# PA3539 – UPF0246 protein PA3539 in Pseudomonas aeruginosa [Q9HY72]

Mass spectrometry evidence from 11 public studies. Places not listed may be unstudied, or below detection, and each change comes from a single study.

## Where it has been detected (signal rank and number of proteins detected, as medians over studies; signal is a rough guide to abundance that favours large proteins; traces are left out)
cultured cells (Pseudomonas aeruginosa with Pseudomonas phage WCHPA-P1) — no. 490 of 3400 (1 study)
cultured cells — no. 990 of 2800 (9 studies, middle half 950 to 1400)
cultured cells (Pseudomonas aeruginosa with Pseudomonas phage phiKZ) — no. 1100 of 3000 (2 studies, 760 to 1500)
intracellular in epithelial cells (Pseudomonas aeruginosa with Homo sapiens) — no. 2300 of 4200 (1 study)